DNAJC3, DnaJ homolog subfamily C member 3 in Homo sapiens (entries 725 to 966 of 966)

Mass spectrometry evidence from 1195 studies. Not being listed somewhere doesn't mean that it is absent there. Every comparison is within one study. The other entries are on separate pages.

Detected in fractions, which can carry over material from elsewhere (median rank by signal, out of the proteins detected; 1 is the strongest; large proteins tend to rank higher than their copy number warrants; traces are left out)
- N/TERT keratinocytes, cell surface	no. 500 of 2800 (1 study)
- ASC52telo cells, extracellular vesicles	no. 580 of 3700 (1 study)
- HEK293T cells, culture medium	no. 380 of 1600 (1 study)
- stomach, ultrafiltrate below 10 kDa	no. 400 of 1700 (1 study)
- AMO-1 cells, cell surface	no. 470 of 2200 (1 study)
- fibroblasts, mitochondria	no. 490 of 2300 (1 study)
- aorta, heparin cation exchange peak	no. 440 of 1900 (1 study)
- MDA-MB-231 cells, culture medium	no. 460 of 1900 (2 studies, 160 to 760)
- K562 cells, mitochondria soluble fraction	no. 530 of 2200 (1 study)
- PC-3 cells, membranes	no. 780 of 4600 (1 study)
- pancreatic cancer cell lines, cell surface	no. 700 of 3600 (1 study)
- K562 cells, mitochondria	no. 670 of 3100 (1 study)
- HBEC34-KT cells, culture medium	no. 880 of 5000 (1 study)
- EBV B lymphoblastoid cells, cell surface	no. 650 of 2700 (1 study)
- platelets, secretome	no. 560 of 1900 (1 study)
- HNSCC cell lines, culture medium	no. 700 of 3000 (1 study)
- COLO 205 cells, extracellular vesicles	no. 610 of 2100 (1 study)
- engineered vascular tissue, soluble extract	no. 1200 of 8100 (1 study)
- MDS-L cells, nucleus	no. 690 of 2400 (1 study)
- KM12L4a cells, culture medium	no. 740 of 2700 (1 study)
- HUVEC, culture medium	no. 800 of 3100 (1 study)
- liver, microsomes	no. 910 of 3800 (1 study)
- A549 cells, early endosomes (Homo sapiens with Influenza A virus)	no. 1300 of 7400 (1 study)
- HEK293 cells, mitochondria	no. 1200 of 6900 (3 studies, 760 to 1500)
- umbilical vein endothelial cells, mitochondria (Homo sapiens with Acinetobacter baumannii)	no. 750 of 2600 (1 study)
- L363 cells, cell surface	no. 810 of 3000 (1 study)
- umbilical vein endothelial cells, mitochondria	no. 810 of 2900 (1 study)
- blood plasma, depleted of abundant proteins	no. 900 of 3500 (2 studies, 370 to 1400)
- MM.1S cells, cell surface	no. 860 of 2900 (1 study)
- A549 cells, late endosomes (Homo sapiens with Influenza A virus)	no. 1400 of 7200 (1 study)
- 16HBE14o- cells, microvesicles	no. 1000 of 3800 (1 study)
- cancer-associated fibroblasts, culture medium	no. 1100 of 4100 (1 study)
- NB-EBC1 cells, plasma membrane	no. 1200 of 5000 (1 study)
- RPMI 8226 cells, cell surface	no. 1000 of 3400 (1 study)
- HCT116 cells, membranes	no. 1100 of 3800 (1 study)
- neuroblastoma xenograft, plasma membrane	no. 1200 of 4400 (1 study)
- HEK293 cells, soluble fraction	no. 1200 of 4300 (1 study)
- MDA-MB-231 cells, membranes	no. 1300 of 4300 (1 study)
- SK-N-BE(2)-C cells, plasma membrane	no. 1400 of 4900 (1 study)
- IMR-90 cells, insoluble fraction	no. 1700 of 7300 (1 study)
- K562 cells, NP-40-soluble fraction	no. 1600 of 5400 (1 study)
- iPSC-derived cardiac fibroblast matrix, decellularized extracellular matrix	no. 1700 of 5700 (1 study)

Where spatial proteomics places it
- endoplasmic reticulum	U2OS cells, Flp-In 293 cells, MRC-5 cells, fibroblasts, HFFF2 cells, HEK293 cells, SGBS adipocytes, THP-1 cells, iNeurons, CFBE41o- cells, A549 cells

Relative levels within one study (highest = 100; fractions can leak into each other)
- pleura cancer cell lines 100, endometrium cancer cell lines 97, pancreas cancer cell lines 91, prostate cancer cell lines 83, down to haematopoietic and lymphoid cancer cell lines 37
- hCMEC/D3 cells crude membranes 100, hCMEC/D3 cells plasma membrane 76, HBMEC/ciB cells crude membranes 64, HBMEC/ciB cells plasma membrane 46
- HCC1937 cells 100, SUM185PE cells 68, BT-549 cells 66, MDA-MB-468 cells 63, down to HCC2157 cells 41
- foreskin fibroblasts 100, induced pluripotent stem cells 47, embryoid bodies 41
- HT-29 cells 100, RKO cells 59, induced pluripotent stem cells 53
- foreskin fibroblasts 100, embryonic stem cells 69, embryoid bodies 56
- EBV B lymphoblastoid cells cell surface 100, BV-173 cells cell surface 34, SUP-B15 cells cell surface 19, TOM-1 cells cell surface 19, down to RS4;11 cells cell surface 14
- Mono-Mac-6 cells 100, PL-21 cells 95, HL-60 cells 91, MM6 cells 77, down to RS4;11 cells 5
- SK-MEL-3 cells 100, SH-4 cells 93, A375 cells 88, RPMI-7951 cells 53, down to SK-MEL-1 cells 45
- TALL-104 cells 100, MOLT-16 cells 70, TANOUE cells 69, CCRF-SB cells 62, down to 380 cells 19
- TT cells 100, SU.86.86 cells 100, KYSE-270 cells 51, COR-L24 cells 10
- RPE1 cells 100, HCT116 cells 67, HEK293T cells 48, U2OS cells 42
- PLC/PRF/5 cells 100, HepG2 cells 56, SNU-387 cells 54, Huh7 cells 50, down to HLE cells 13
- LPS141 cells 100, A431 cells 73, SK-MEL-147 cells 64, MCF7 cells 43, down to Jurkat cells 21
- SW1990 cells 100, AsPC-1 cells 38, PANC-1 cells 24, HPAC cells 20, down to MIA PaCa-2 cells 7
- PLC/PRF/5 cells 100, HepG2 cells 56, SNU-387 cells 53, Huh7 cells 51, down to HLE cells 13
- NCI-H1437 cells culture medium 100, NCI-H1975 cells culture medium 54, NCI-H23 cells culture medium 28
- GIN28 cells 100, GIN8 cells 85, GIN31 cells 49, astrocytes 49
- GIN28 cells membranes 100, GIN8 cells membranes 73, GIN31 cells membranes 49, astrocytes membranes 44
- OVSAHO cells 100, KURAMOCHI cells 54, A2780 cells 50, JHOC-5 cells 49, down to ES-2 cells 29
- NOMO-1 cells 100, MOLM-16 cells 30, K562 cells 27
- MCF10A cells 100, BT-549 cells 20, MDA-MB-231 cells 19
- fractions of HEK293T cells: REEP5-positive ER membrane vesicles 100, microsomes 13, whole 5
- fractions of HEK293T cells: SEC61b-positive ER membrane vesicles 100, microsomes 19, whole 9
- fractions of MDA-MB-231 cells: motile vesicles 100, large extracellular vesicles 72, blebbisomes 53, small extracellular vesicles 8

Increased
- 22Rv1 prostate cancer cells vs benign RWPE-1 cells, both in MEM — human 22Rv1 prostate cancer cells vs human RWPE-1 benign prostate epithelial cells — 2.1-fold (n=3)
- dBET6-resistant vs parental — human A1847 ovarian cancer cells — 1.8-fold (n=4)
- tunicamycin vs untreated, in parental cells — human A375 melanoma cells — quantified only in parental tunicamycin (n=3, technical repeats)
- doxycycline-induced EWSR1-FLI1 knockdown vs untreated — human A673 Ewing sarcoma cells with doxycycline-inducible EWSR1-FLI1 shRNA — 1.5-fold (n=3)
- term vs second trimester gestation — extracellular vesicles isolated from human amniotic fluid — 3.6-fold (n=6)
- Crohn's disease affected area vs control — ascending colon biopsies from pediatric patients — 2.6-fold (n=32)
- ulcerative colitis affected area vs control — ascending colon biopsies from pediatric patients — 2.1-fold (n=30)
- EBV infection (2 days) vs uninfected — primary B cells isolated from human peripheral blood and cultured — 2.1-fold (n=3)
- EBV infection (4 days) vs uninfected — primary B cells isolated from human peripheral blood and cultured — 2.6-fold (n=3)
- EBV infection (7 days) vs uninfected — primary B cells isolated from human peripheral blood and cultured — 3.1-fold (n=3)
- EBV infection (14 days) vs uninfected — primary B cells isolated from human peripheral blood and cultured — 4.9-fold (n=3)
- EBV infection (28 days) vs uninfected — primary B cells isolated from human peripheral blood and cultured — 6.6-fold (n=3)
- adipogenic differentiation (14 days) vs undifferentiated — human bone marrow-derived mesenchymal stromal cells expanded in culture — 2.1-fold (n=5)
- 3D culture vs 2D culture — human C3A hepatocellular carcinoma cells — 1.6-fold (n=3)
- hESC-macrophage engraftment vs no macrophages, day 3 — engineered cardiac microtissues from human embryonic stem cell-derived cardiomyocytes and fibroblasts — 1.7-fold (n=7)
- 1% O2 vs 20% O2 for 7 days — primary human coronary artery endothelial cells cultured for 7 days — 1.7-fold (n=5)
- Torin plus ATR inhibitor vs Torin alone — cultured human cells (FamC set) — 1.3-fold (n=4)
- FBL knockdown vs scrambled control, 96 h — cultured human cells — 1.3-fold (n=3)
- STM METTL3 inhibitor vs DMSO — cultured human cells — 1.6-fold (n=4)
- 60 days of differentiation vs undifferentiated stem cells — human neocortex-derived neuroepithelial stem cell cultures — 1.7-fold (n=3)
- 120 days of differentiation vs undifferentiated stem cells — human neocortex-derived neuroepithelial stem cell cultures — 1.5-fold (n=2)
- Barrett's esophagus vs normal esophagus — esophageal biopsies from humans — 3.2-fold (n=5)
- doxycycline-induced EWSR1-FLI1 knockdown vs untreated — human EW-1 Ewing sarcoma cells with doxycycline-inducible EWSR1-FLI1 shRNA — 1.6-fold (n=3)
- 5 µM FRB56 vs untreated — patient-derived GNS166 glioma stem cells cultured as adherent neural stem cell cultures — 1.6-fold (n=4)
- YRDC knockdown vs control knockdown, both in high threonine medium — human GSC456 glioblastoma stem cells — 1.3-fold (n=4)
- auxin-induced UPF1 depletion (24 h) vs DMSO — human HCT116 cells with auxin-inducible degron-tagged UPF1 — 1.6-fold (n=4)
- E326K GCase overexpression vs empty vector — human Flp-In T-REx HEK293 cells inducibly expressing V5-FLAG-tagged GCase or empty vector — 1.7-fold (n=2)
- L444P GCase overexpression vs empty vector — human Flp-In T-REx HEK293 cells inducibly expressing V5-FLAG-tagged GCase or empty vector — 1.5-fold (n=2)
- chronic heat stress 39 °C for 1 day vs 37 °C, Hsp90β knockout — human HEK293T cells — 1.9-fold (n=3)
- chronic heat stress 39 °C for 4 days vs 37 °C, Hsp90β knockout — human HEK293T cells — 2.6-fold (n=3)
- MG132 vs DMSO in complete medium — human HEK293T cells — 1.7-fold (n=4)
- 14 days on 2D polystyrene vs day 0 — CD34-positive hematopoietic stem cells from mobilized peripheral blood of healthy donors, expanded in vitro — 1.7-fold (n=4)
- 14 days on 3D PDMS scaffolds vs day 0 — CD34-positive hematopoietic stem cells from mobilized peripheral blood of healthy donors, expanded in vitro — 1.9-fold (n=4)
- day 12 of hepatogenic differentiation vs day 0 undifferentiated — human induced pluripotent stem cells undergoing hepatogenic differentiation — 3.6-fold (n=4)
- day 12 of HC3X differentiation vs day 0 undifferentiated — human induced pluripotent stem cells undergoing hepatogenic differentiation — 3.9-fold (n=4)
- day 20 of HC3X differentiation vs day 0 undifferentiated — human induced pluripotent stem cells undergoing hepatogenic differentiation — 3.1-fold (n=4)
- vaccinia virus infection (18 h) vs mock — human HFFF-TERT fibroblasts, cell-surface glycoprotein enrichment — 1.9-fold (n=2)
- venetoclax-azacitidine resistant subline vs parental — human HL-60 acute myeloid leukemia cells — 1.6-fold (n=4)
- LYN knockout vs wild type — secreted proteins in serum-free conditioned medium of human HS-5 bone marrow stromal cells — quantified only in LYN KO (n=3)
- RSL3 vs vehicle (DMSO) — human HT-1080 fibrosarcoma cells — 1.4-fold (n=3)
- day 1 vs day 0 of neuronal differentiation — H9 human embryonic stem cells differentiating into induced neurons by NGN2 induction — 1.5-fold (n=2)
- day 2 vs day 0 of neuronal differentiation — H9 human embryonic stem cells differentiating into induced neurons by NGN2 induction — 1.5-fold (n=2)
- ATG12 knockout vs wild type — day-12 induced neurons derived from human H9 embryonic stem cells — 1.4-fold (n=3)
- ATG12 knockout vs wild type — human H9 embryonic stem cell-derived induced neurons at day 20 of differentiation — 1.3-fold (n=4)
- iPSC-derived endothelial cells (day 21) vs undifferentiated iPSCs — human iPSC-derived endothelial cells vs human induced pluripotent stem cells — 2.2-fold (n=3)
- day 17 of differentiation vs day 0 — human induced pluripotent stem cells differentiated into keratinocytes in culture — 1.9-fold (n=5)
- day 4 of differentiation vs day 0 iPSCs — human Ff-I01 iPSCs differentiated into hepatocyte-like cells in 2D culture — 3-fold (n=2)
- day 7 of differentiation vs day 0 iPSCs — human Ff-I01 iPSCs differentiated into hepatocyte-like cells in 2D culture — 3.9-fold (n=3)
- day 9 of differentiation vs day 0 iPSCs — human Ff-I01 iPSCs differentiated into hepatocyte-like cells in 2D culture — 2.6-fold (n=3)
- day 11 of differentiation vs day 0 iPSCs — human Ff-I01 iPSCs differentiated into hepatocyte-like cells in 2D culture — 3.7-fold (n=3); this study has 3 more such comparisons
- differentiation day 3 (72 h) vs proliferating myoblasts (day -1) — immortalized human KM155C25 skeletal muscle satellite cells — 1.3-fold (n=3)
- differentiation day 4 (96 h) vs proliferating myoblasts (day -1) — immortalized human KM155C25 skeletal muscle satellite cells — 1.5-fold (n=3)
- hepatocellular carcinoma vs intrahepatic cholangiocarcinoma on normal liver — fresh-frozen tumour tissue from patients with liver or bile duct cancers — 2.8-fold (n=6)
- hepatocellular carcinoma tumor vs adjacent non-tumorous liver — immune cell-depleted cell pellets (tumor, hepatocyte and stromal cells) from liver tissue of patients with hepatocellular carcinoma — 2-fold (n=29)
- 10 nM R1881 vs ethanol vehicle — human LNCaP cells grown in charcoal-stripped serum medium — 2-fold (n=3)
- compound T (48 h) vs DMSO — human LNCaP cells — 1.5-fold (n=3)
- M1 macrophages vs monocytes — monocyte-derived myeloid cells from healthy human blood donors vs monocytes from healthy human blood donors — 2.9-fold (n=3)
- M2 macrophages vs monocytes — monocyte-derived myeloid cells from healthy human blood donors vs monocytes from healthy human blood donors — 2-fold (n=3)
- TGF-β1 (10 days) vs untreated — human MCF10A cells — 2-fold (n=2)
- FGF2 (24 h) vs control — human MCF-7 breast cancer cells — 1.6-fold (n=3)
- FGF4 (24 h) vs control — human MCF-7 breast cancer cells — 1.9-fold (n=3)
- STARD7 shRNA knockdown vs control shRNA — human MCF7 breast cancer cells — 1.6-fold (n=3)
- palbociclib (7 days) vs DMSO, in serum-containing medium — human MDA-MB-231 breast cancer cells — 1.5-fold (n=2)
- palbociclib (7 days) vs DMSO, serum-free medium for the last 24 h — human MDA-MB-231 breast cancer cells — 1.4-fold (n=3)
- palbociclib (7 days) vs DMSO — serum-free culture medium of human MDA-MB-231 breast cancer cells — 1.4-fold (n=3)
- CAF-induced MDSC vs immature dendritic cells — monocyte-derived myeloid cells from healthy human blood donors — 2.1-fold (n=3)
- ONECUT2 induction with doxycycline vs uninduced — human NCI-H510 small cell lung cancer cells with doxycycline-inducible ONECUT2 — 1.8-fold (n=4)
- BCL2 inhibitor (72 h) vs DMSO — human high-grade serous ovarian cancer cells — 1.6-fold (n=3)
- JWJ-01-306 (5 days) vs DMSO — human pancreatic ductal adenocarcinoma cells — 2.5-fold (n=3)
- sotorasib plus JWJ-01-306 vs sotorasib alone (5 days) — human pancreatic ductal adenocarcinoma cells — 1.7-fold (n=3)
- day 59 duct-like organoids vs day 13 pancreatic progenitors — pancreatic cells differentiated in vitro from human embryonic stem cell line HUES8 — 2.3-fold (n=3)
- compound T (48 h) vs DMSO — human PC3 cells — 1.6-fold (n=3)
- day 18 vs day 0 of neuronal induction, 3D culture — human ReNcell neural stem cells differentiated into neurons — 1.4-fold (n=2)
- palbociclib alone (enlarged) vs palbociclib plus Torin1 for 6 days — human RPE1 cells arrested in G1 with palbociclib — 1.3-fold (n=3)
- FT671 vs DMSO, undifferentiated — human SH-SY5Y neuroblastoma cells — 2.2-fold (n=3)
- retinoic acid in 10% FBS for 6 days vs undifferentiated — human SH-SY5Y neuroblastoma cells — 2.8-fold (n=3)
- retinoic acid then retinoic acid plus TPA in 10% FBS for 6 days vs undifferentiated — human SH-SY5Y neuroblastoma cells — 3.8-fold (n=3)
- retinoic acid in 3% FBS for 6 days vs undifferentiated — human SH-SY5Y neuroblastoma cells — 2-fold (n=3)
- retinoic acid then retinoic acid plus TPA in 3% FBS for 6 days vs undifferentiated — human SH-SY5Y neuroblastoma cells — 3-fold (n=3)
- 2 days after wounding vs 1 day after wounding — full-thickness skin biopsies from leg wounds of healthy older adults — 1.5-fold (n=14)
- 7 days after wounding vs 1 day after wounding — full-thickness skin biopsies from leg wounds of healthy older adults — 1.7-fold (n=14)
- FB23-2 (8 µM, 24 h) vs DMSO — patient-derived SU-DIPGXIII diffuse midline glioma cells — 2.4-fold (n=3)
- SW620 vs SW480 cells — human SW620 colorectal adenocarcinoma cells vs human SW480 colorectal adenocarcinoma cells — 1.4-fold (n=3)
- 20 nm ammonium gold nanoparticles (15 µg/mL, 24 h) vs untreated — undifferentiated human THP-1 monocytic cells — 1.6-fold (n=3)
- Semliki Forest virus infection vs mock — human THP-1 cells — 1.5-fold (n=4)
- CPSF6 knockdown vs non-silencing control, both at 37 °C — human U-2 OS osteosarcoma cells — 1.6-fold (n=4)
- CPSF6 knockdown vs non-silencing control, both at 32 °C — human U-2 OS osteosarcoma cells — 2.2-fold (n=4)
- CPSF6 knockdown vs non-silencing control, both at 39 °C — human U-2 OS osteosarcoma cells — 1.8-fold (n=4)
- TBXT-inhibiting DARPin D4 vs control DARPin E3_5, both with non-targeting sgRNA — human UM-Chor1 chordoma cells expressing Cas9 — 2.1-fold (n=3)
- TBXT-inhibiting DARPin D4 vs control DARPin E3_5, both with IGFBP3 knockout — human UM-Chor1 chordoma cells expressing Cas9 — 2.1-fold (n=3)
- 1 nM R1881 for 14 h vs DMSO — human VCaP prostate cancer cells after 2 days in hormone-deprived medium — 1.9-fold (n=3)
- 1 nM R1881 for 28 h vs DMSO — human VCaP prostate cancer cells after 2 days in hormone-deprived medium — 2.8-fold (n=3)

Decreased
- BT-549 triple-negative breast cancer cells vs non-tumorigenic MCF-10A cells — human BT-549 breast cancer cells vs human MCF-10A breast epithelial cells — 4.8-fold (n=9)
- day 25 vs day 0 of differentiation — human cerebral organoids derived from stem cells — 1.3-fold (n=4)
- day 43 vs day 0 of differentiation — human cerebral organoids derived from stem cells — 1.6-fold (n=4)
- day 70 vs day 0 of differentiation — human cerebral organoids derived from stem cells — 1.5-fold (n=4)
- subarachnoid hemorrhage vs control — cerebrospinal fluid from human patients — 1.4-fold (n=4)
- Torin vs DMSO — cultured human cells (FamC set) — 1.4-fold (n=4)
- conversion into adipocyte-like cells vs non-converted fibroblasts — normal human dermal fibroblasts cultured in vitro — 1.7-fold (n=6)
- 14 days of differentiation (PBS) vs undifferentiated — human neural stem cells differentiated in culture for 14 days vs human neural stem cells in culture — 1.8-fold (n=3)
- 3D bioreactor vs 2D plate culture, exomeres — conditioned medium of human DiFi colorectal cancer cells — quantified only in Exomere 2D (n=3)
- 3D bioreactor vs 2D plate culture, supermeres — conditioned medium of human DiFi colorectal cancer cells — quantified only in Supermere 2D (n=3)
- 10 µM tebufenpyrad vs DMSO solvent control, 24 h — culture medium of differentiated human HepaRG cells — 3.7-fold (n=3)
- HNF4A DNA-binding domain deletion vs wild type, at day 9 — hepatic progenitor cells (day 9 of differentiation) derived from human embryonic stem cells — 2.9-fold (n=4)
- Ngn2-induced neurons (18 days) vs hiPSCs — human hiPSC-derived Ngn2-induced neurons vs human hiPSCs — 2-fold (n=2)
- iPSC 201B7 vs parental dermal fibroblasts — human induced pluripotent stem cells 201B7 vs human dermal fibroblasts HDF1388 in culture — 1.7-fold (n=3)
- day 7 of neuronal differentiation vs undifferentiated iPSCs — human KOLF2.1J iPSCs differentiated into neurons in culture — 2.1-fold (n=5)
- day 10 of neuronal differentiation vs undifferentiated iPSCs — human KOLF2.1J iPSCs differentiated into neurons in culture — 3.2-fold (n=5)
- day 14 of neuronal differentiation vs undifferentiated iPSCs — human KOLF2.1J iPSCs differentiated into neurons in culture — 3.3-fold (n=5)
- day 21 of neuronal differentiation vs undifferentiated iPSCs — human KOLF2.1J iPSCs differentiated into neurons in culture — 3.1-fold (n=5)
- day 28 of neuronal differentiation vs undifferentiated iPSCs — human KOLF2.1J iPSCs differentiated into neurons in culture — 2.9-fold (n=5)
- chronic BRAF-inhibitor resistant vs parental, both DMSO-treated — human K029A melanoma cells — 1.4-fold (n=3)
- imatinib-resistant ImR vs parental K562, both drug-free — human K562 chronic myeloid leukemia cells and their imatinib-resistant derivative ImR — 1.5-fold (n=4)
- lymphocyte-rich hepatocellular carcinoma vs adjacent normal tissue — formalin-fixed paraffin-embedded liver tissue from patients with hepatocellular carcinoma — 2-fold (n=13)
- LNCaP prostate cancer cells vs benign RWPE-1 cells, both in MEM — human LNCaP prostate cancer cells vs human RWPE-1 benign prostate epithelial cells — 2.1-fold (n=3)
- lung adenocarcinoma vs matched adjacent normal lung — surgically resected lung tissue from lung adenocarcinoma patients — 1.8-fold (n=22)
- MDA-MB-231 triple-negative breast cancer cells vs non-tumorigenic MCF-10A cells — human MDA-MB-231 breast cancer cells vs human MCF-10A breast epithelial cells — 5.2-fold (n=9)
- baicalein vs control, both stimulated with TGF-β1 — human MRC-5 lung fibroblast cells — 1.6-fold (n=3)
- acinar cell carcinoma vs normal — formalin-fixed paraffin-embedded pancreas tissue from people — 2.4-fold (n=9)
- pancreatoblastoma vs normal — formalin-fixed paraffin-embedded pancreas tissue from people — 4.6-fold (n=9)
- pancreatic ductal adenocarcinoma vs normal — formalin-fixed paraffin-embedded pancreas tissue from people — 6.4-fold (n=9)
- β-boswellic acid (50 µM, 48 h) vs untreated — human PC-3 prostate cancer cells — 1.6-fold (n=3)
- 12 h after enzymatic dissociation vs undissociated monolayer — human induced pluripotent stem cell-derived retinal pigment epithelium monolayers — 1.6-fold (n=3)
- 48 h after enzymatic dissociation vs undissociated monolayer — human induced pluripotent stem cell-derived retinal pigment epithelium monolayers — 2.2-fold (n=3)
- fixed for 20 min (0.3) vs fresh — single human RKO cells — 1.6-fold (n=17)
- enlarged cells vs contact-inhibited cells, both in palbociclib for 6 days — human RPE1 cells arrested in G1 with palbociclib — 1.4-fold (n=3)
- BAP1 overexpression vs control, after syncytiotrophoblast differentiation — syncytiotrophoblasts differentiated in culture from human trophoblast stem cells — 1.6-fold (n=3)
- reconditioning with whole blood vs decellularized — tissue-engineered human veins — 1.3-fold (n=15)

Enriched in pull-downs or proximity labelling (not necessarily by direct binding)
- 6psHA pull-down vs biotin alone — pull-downs with NeutrAvidin beads from lysates of human bone marrow stromal cells — 4-fold (n=5)
- nanoparticle set A enrichment vs no nanoparticles — human cerebrospinal fluid peptides in the flow-through of mixed-mode anion exchange glycopeptide enrichment — 6.4-fold (n=2)
- nanoparticle set B enrichment vs no nanoparticles — human cerebrospinal fluid peptides in the flow-through of mixed-mode anion exchange glycopeptide enrichment — 3.8-fold (n=2)
- RP11-433J24.5 microprotein pull-down vs FLAG control — anti-FLAG pull-downs from human cells expressing FLAG-tagged constructs — quantified only in RP11-433J24.5 bait (n=3)
- RHBDL4 Dap trap vs catalytically dead Ala RHBDL4 — RHBDL4 substrate-trap pull-downs from human cells — quantified only in Dap trap (n=3)
- PRSS35-BirA-HA induced with doxycycline vs uninduced vehicle control — streptavidin pull-downs from human primary fibroblasts expressing PRSS35-BirA-HA — quantified only in Dox PRSS35-BirA (n=3)
- wild-type GCase pull-down vs empty vector control — anti-FLAG pull-downs from human Flp-In T-REx HEK293 cells inducibly expressing V5-FLAG-tagged GCase or empty vector — 50-fold (n=2)
- E326K GCase pull-down vs empty vector control — anti-FLAG pull-downs from human Flp-In T-REx HEK293 cells inducibly expressing V5-FLAG-tagged GCase or empty vector — 34-fold (n=2)
- L444P GCase pull-down vs empty vector control — anti-FLAG pull-downs from human Flp-In T-REx HEK293 cells inducibly expressing V5-FLAG-tagged GCase or empty vector — 39-fold (n=2)
- K57A-Rlig1 pull-down vs bead control, menadione-treated cells — pull-downs with recombinant K57A-Rlig1 from lysates of human HEK293 Rlig1-knockout cells vs pull-downs with beads alone from lysates of human HEK293 Rlig1-knockout cells — quantified only in K57A-Rlig1 (n=3)
- active ARL5B (Q70L) bait vs BioID2 alone — NeutrAvidin pull-downs of biotinylated proteins from human HEK293T cells expressing mitochondria-targeted BioID2 fusions — 2.6-fold (n=3)
- GPER1-APEX2 proximity labelling vs APEX2-NES control — streptavidin pull-downs of biotinylated proteins from human HEK293T cells transiently expressing APEX2 fusion proteins — 14-fold (n=3)
- GPER1-APEX2 with estradiol vs APEX2-NES control — streptavidin pull-downs of biotinylated proteins from human HEK293T cells transiently expressing APEX2 fusion proteins — 14-fold (n=3)
- PLD3-FLAG pull-down vs untagged PLD3 control — anti-FLAG pull-downs from human HEK293T cells co-expressing PLD3 and FICD — quantified only in PLD3-FLAG bait (n=3)
- EMC1-myc (Bpa variants) pull-down vs empty vector control — anti-myc pull-downs from human HEK293T cells — quantified only in EMC1-myc Bpa (n=4)
- ER-tag anti-HA IP vs control-tag IP — human HEK293T cells expressing EMC3-mScarlet epitope-tag constructs — 32-fold (n=3)
- His-VHHp62 pull-down vs beads without VHHp62 — anti-His magnetic bead pull-downs from lysates of human Huh7 cells — 2.8-fold (n=3)
- LOX-BioID pull-down vs control pull-down — streptavidin pull-downs from human MDA-MB-468 cells — quantified only in LOX BioID (n=3)
- HILPDA-TurboID pull-down vs NES-TurboID pull-down — streptavidin pull-downs from human RCC4 clear cell renal carcinoma cells expressing TurboID fusions — 9.9-fold (n=2)

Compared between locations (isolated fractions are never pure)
- heparin cation exchange peak vs protein extract — guanidine-HCl extracts of thoracic aortic aneurysm tissue from patients — 16-fold higher (n=4)
- membrane/organelle fraction vs cytosol, resting cells — Homo sapiens CD4+ T cells — 4.7-fold higher (n=3)
- isolated cerebral vessels vs bulk cortical tissue — cortical brain tissue of healthy adult humans — 2.8-fold higher (n=4)
- extracellular vesicles vs input CSF — Homo sapiens cerebrospinal fluid — 2.9-fold higher (n=2, technical repeats)
- fibroblasts vs iPSCs — Homo sapiens — 2.1-fold higher (n=3)
- foreskin fibroblasts vs H9 embryonic stem cells — Homo sapiens — 1.5-fold higher (n=3)
- foreskin fibroblasts vs HS980 embryonic stem cells — Homo sapiens — 1.4-fold higher (n=3)
- HBMEC/ciB vs hCMEC/D3 plasma membrane — Homo sapiens plasma membrane — 1.7-fold lower (n=3)
- immortalized HCMEC/D3 cells vs primary HBMVEC — Homo sapiens — 2-fold lower (n=3)
- HCT116 vs HCT15 cells, both with BSA vehicle — Homo sapiens — 1.8-fold lower (n=6)
- microsomes vs cell lysate — human HEK293T cells expressing cleavable epitope-tagged REEP5 — 2.3-fold higher (n=3)
- microsomes vs cell lysate — human HEK293T cells expressing cleavable epitope-tagged SEC61b — 2-fold higher (n=3)
- HepG2 cells vs PH5CH hepatocytes — Homo sapiens — 2.3-fold higher (n=3)
- HT-29 cells vs iPSCs — Homo sapiens — 1.9-fold higher (n=3)
- Huh-7 Lunet hepatoma cells vs HEK293 cells — Homo sapiens — 2.7-fold higher (n=4)
- neurites vs somata, wild-type ZNF804A — Homo sapiens iPSC-derived cortical neurons — 1.8-fold lower (n=5)
- KURAMOCHI vs OVSAHO cells — Homo sapiens — 1.9-fold lower (n=6)
- liver sinusoidal endothelial cells vs hepatocytes — Homo sapiens — 4.1-fold lower (n=3)
- low-density vs normal-density neutrophils, both from G-CSF-treated donors — Homo sapiens — 2.1-fold higher (n=6)
- MCF-7 vs HEK293 cells — Homo sapiens — 3.2-fold higher (n=3)
- MoVes vs small EVs — extracellular vesicles from human MDA-MB-231 breast cancer cells — 12-fold higher (n=3)
- hSYN1::dTomato+ neurons vs SOX2::EGFP+ progenitors at day 120 — Homo sapiens — 1.3-fold lower (n=3)
- stroma vs tumor epithelium — Homo sapiens — 2.5-fold lower (n=15)
- RS4;11 B-ALL cells vs EBV B lymphoblastoid cells — Homo sapiens cell surface — 6.8-fold lower (n=3)
- SCC-25 cells vs HSC-6 cells — Homo sapiens — 1.9-fold higher (n=3)

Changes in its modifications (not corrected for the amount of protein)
- K117 acetylation (Q13217): MS-275 (3 µM, 24 h) vs untreated — human HAP1 cells — 1.3-fold higher (n=3)
- K250 acetylation (Q13217): MS-275 (3 µM, 24 h) vs untreated — human HAP1 cells — 1.6-fold higher (n=3)